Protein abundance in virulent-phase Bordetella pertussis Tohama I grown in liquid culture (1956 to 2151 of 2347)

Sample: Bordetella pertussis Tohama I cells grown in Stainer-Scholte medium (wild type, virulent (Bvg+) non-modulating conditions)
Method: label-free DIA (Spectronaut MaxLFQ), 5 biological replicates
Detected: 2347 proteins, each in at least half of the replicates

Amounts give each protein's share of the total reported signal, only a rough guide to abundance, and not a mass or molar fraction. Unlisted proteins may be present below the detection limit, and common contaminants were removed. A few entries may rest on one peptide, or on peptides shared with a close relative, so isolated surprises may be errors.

gene	name	amount (ppm)
BP2609	MBL fold metallo-hydrolase	35
bfrI	Ferrisiderophore receptor	35
BP0455	Membrane protein	35
BP2022	Exonuclease	34
BP2935	histidine kinase	34
BP0462	ABC-transporter, ATP-binding component	34
BP3153	OsmC-like protein	34
BP2610	Solute transport protein	34
trmD	tRNA (guanine-N(1)-)-methyltransferase	34
BP3843	Lipoprotein	34
BP1769	Uncharacterized protein	34
BP3745	Nudix hydrolase domain-containing protein	34
BP2601	Probable alcohol dehydrogenase	34
BP0903	Membrane protein	34
cyt	Cytochrome c-552	33
BP3250	glutathione-specific gamma-glutamylcyclotransferase	33
BP3507	Diguanylate cyclase DosC	33
BP3148	Membrane protein	33
BP3109	FAD dependent oxidoreductase domain-containing protein	33
BP0936	LysR-family transcriptional regulator	33
BP3106	Exported protein	32
glnE	Bifunctional glutamine synthetase adenylyltransferase/adenylyl-removing enzyme	32
BP0302	Probable branched-chain amino acid transport system, permease component	32
BP3672	PhoP regulatory network protein YrbL	32
BP1079	CRM domain-containing protein	32
BP1539	Probable LysR-familyt ranscriptional regulator	32
cheD	Probable chemoreceptor glutamine deamidase CheD	32
BP3067	Membrane protein	32
BP0298	Uncharacterized protein	31
bcrH1	Regulatory protein	31
BP1975	Inositol monophosphatase	31
ftsW	Probable peptidoglycan glycosyltransferase FtsW	31
BP0564	Probable transporter	31
BP0923	Phosphosulfolactate synthase	31
bopB	Outer protein B	31
tviD	N-terminal region of capsular polysaccharide biosynthesis protein (Partial)	31
BP3576	ABC transporter ATP-binding protein	31
glcD	Glycolate oxidase subunit	31
mrdB	Peptidoglycan glycosyltransferase MrdB	30
BP3481	Exported protein	30
BP2672	Transposase	30
BP2418	ABC transport protein, substrate-binding component	30
BP0593	Thiamine pyrimidine synthase	30
BP2314	dTTP/UTP pyrophosphatase	30
BP0620	Branched-chain amino acid ABC transporter, permease protein	30
BP2604	LysR-family transcriptional regulatory protein	30
BP3677	FAD dependent oxidoreductase domain-containing protein	30
BP0120	Inner membrane component of binding-protein-dependent transport system	30
BP1683	Transcriptional regulator	30
BP3189	Coenzyme A ligase	29
kup	Probable potassium transport system protein Kup	29
BP2849	LysR-family transcriptional regulator	29
BP1313	Uncharacterized protein	29
phaC	PH adaptation potassium efflux protein	29
prmC	Release factor glutamine methyltransferase	29
BP0728	Probable transcriptional regulator	29
BP0338	Membrane protein	29
BP3246	Fatty acid CoA ligase	29
BP2809	Transcriptional regulator	29
BP0699	Exported protein	29
BP3671	Glycosyl transferases	29
livK	Amino acids binding protein	29
BP3437	MoaB/Mog domain-containing protein	28
BP3488	Phosphatidylglycerophosphatase A	28
BP2678	Oxidoreductase	28
recX	Regulatory protein RecX	28
BP1823	Probable extracellular solute-binding protein	28
BP2217	Regulator (SIS family)	28
ureE	Urease accessory protein UreE	28
BP2004	Response regulator	28
BP2694	LysR-family transcriptional regulator	27
BP1954	6-hydroxynicotinate 3-monooxygenase	27
paaC	Phenylacetic acid degradation protein	27
BP2705	Molybdenum-binding protein	27
BP1595	Heme chaperone HemW	27
BP3225	Transmembrane cytochrome oxidase	27
BP1017	Peptidase	26
BP0549	Probable haloacid dehalogenase-like hydrolase	26
BP0078	Membrane protein	26
vipC	Capsular polysaccharide biosynthesis protein	26
BP2210	Amino acid dehydrogenase subunit	26
BP1344	Autotransporter	26
BP0616	Amidohydrolase-related domain-containing protein	26
BP3214	Membrane-bound lytic murein transglycosylase D	26
BP0578	Amidohydrolase-related domain-containing protein	26
BP1169	Oxidoreductase	25
BP2617	Amidohydrolase 3 domain-containing protein	25
BP1342	Transcription regulator PadR N-terminal domain-containing protein	25
BP0643	LysR-family transcriptional regulator	25
BP3244	Oxidoreductase	25
BP0191	Exported protein	25
BP2580	GntR-family regulatory protein	25
BP2918	Glyoxalase/Bleomycin resistance-like N-terminal domain-containing protein	25
BP3400	SnoaL-like domain-containing protein	25
BP1614	Probable LysR family transcriptional regulator	25
degQ	Protease	25
BP2013	Extradiol ring-cleavage dioxygenase class III enzyme subunit B domain-containing protein	25
BP3746	Sodium/hydrogen exchanger family	24
ycgR	Flagellar brake protein YcgR	24
trhO	tRNA uridine(34) hydroxylase	24
BP2824	Phosphomevalonate dehydratase large subunit-like domain-containing protein	24
BP0973	Membrane protein	24
BP3511	Uncharacterized protein	24
msrQ	Protein-methionine-sulfoxide reductase heme-binding subunit MsrQ	24
BP1916	NIPSNAP domain-containing protein	24
BP2449	N-acetylmuramoyl-L-alanine amidase	24
BP1592	EAL domain-containing protein	24
BP1771	DUF924 family protein	24
BP0422	Probable thiolase	24
BP2637	Lipoprotein	24
BP1851	Probable transcriptional regulator	23
BP0351	Ferredoxin	23
BP0671	Exported protein	23
BP2919	Lipoprotein	23
mreD	Rod shape-determining protein	23
uvrC	UvrABC system protein C	23
BP3679	TetR-family transcriptional regulator	23
rluC	Pseudouridine synthase	23
BP0592	Iron-sulfur binding protein	23
BP0333	Metallo-beta-lactamase family protein	23
BP0858	Probable GnaT-family acetyltransferase	23
BP0361	Heme-binding protein	23
BP1171	Amino acid synthesis family protein	23
BP2258	Type III secretion chaperone SycN	23
BP2553	Exported protein	22
BP1925	LysR-family transcriptional regulator	22
tilS	tRNA(Ile)-lysidine synthase	22
BP2654	Probable dihydrodipicolinate synthase	22
BP2098	Acyl-CoA ligase	22
BP3708	Zinc-binding dehydrogenase	22
ispE	4-diphosphocytidyl-2-C-methyl-D-erythritol kinase	22
BP1750	Membrane protein	22
BP0771	Exported protein	22
BP3721	Uncharacterized protein	22
BP2218	Diaminobutyrate--2-oxoglutarate transaminase	22
amaB	N-carbamoyl-L-amino acid amidohydrolase	22
BP1441	diguanylate cyclase	21
phaD	PH adaptation potassium efflux protein	21
prpD	2-methylcitrate dehydratase	21
BP3841	CAIB/BAIF family protein	21
BP0263	Probable ATP-binding component of ABC transporter	21
fhaS	Adhesin	21
BP0649	Exported protein	21
bopN	Outer protein N	21
BP3501	Exported protein	21
BP1009	Damage-inducible protein DinB	21
BP1314	Exported protein	21
BP0522	Metal-activated pyridoxal enzyme	21
BP2340	Acyl-CoA dehydrogenase	21
BP2742	Membrane transport protein	21
BP0928	LysR-type transcriptional regulator	21
fim3	Serotype 3 fimbrial subunit	20
BP0425	Probable LysR-family transcriptional regulator	20
BP2839	Exported protein, conserved	20
BP0685	Probable dehydrogenase/oxidase	20
BP1206	LysR-family transcriptional regulator	20
ttcA	tRNA-cytidine(32) 2-sulfurtransferase	20
BP0429	L-glutamate gamma-semialdehyde dehydrogenase	20
BP0438	CoA transferase	20
BP3723	Uncharacterized protein	20
BP1675	Exported protein	20
BP0619	Branched-chain amino acid ABC transporter, ATP-binding protein	20
BP1241	Nitroreductase domain-containing protein	20
bplI	Lipopolysaccharide biosynthesis protein	20
BP0658	FAD-dependent oxidoreductase	20
BP2585	DedA-family integral membrane protein	20
dusB	tRNA-dihydrouridine synthase B	20
cobB	NAD-dependent protein deacetylase	19
ilvD2	Dihydroxy-acid dehydratase 2	19
BP3668	Transcriptional regulator	19
BP1548	DNA 3'-5' helicase	19
BP0468	AsnC-family transcriptional regulator	19
kpsE	Capsule polysaccharide export inner-membrane protein	19
BP0350	Uncharacterized protein	19
bcrD	Type III secretion pore protein	19
BP2148	DUF3008 family protein	19
BP3212	Methyltransferase type 11 domain-containing protein	19
BP2129	AraC-family transcriptional regulator	19
BP3525	tRNA-uridine aminocarboxypropyltransferase	19
BP1766	Exported protein	19
BP0362	CDP-6-deoxy-delta-3,4-glucoseen reductase	19
BP0653	Probable acyl-CoA dehydrogenase	18
motA	Chemotaxis protein MotA	18
BP3160	ABC transporter permease protein	18
BP2823	Phosphomevalonate dehydratase small subunit-like domain-containing protein	18
BP0922	3-methylitaconate isomerase	18
ybeY	Endoribonuclease YbeY	18
BP0004	Acetyltransferase, GnaT family	18
xerD	Tyrosine recombinase XerD	18
BP2374	Uncharacterized protein	18
BP3700	Exported protein	18
BP1168	LysR-family transcriptional regulator	18
cusC	Probable outer membrane lipoprotein	18
BP1507	Extracellular solute-binding protein	18
BP0288	Probable transcriptional regulator	18
pdxA	Pyridoxal phosphate biosynthetic protein	18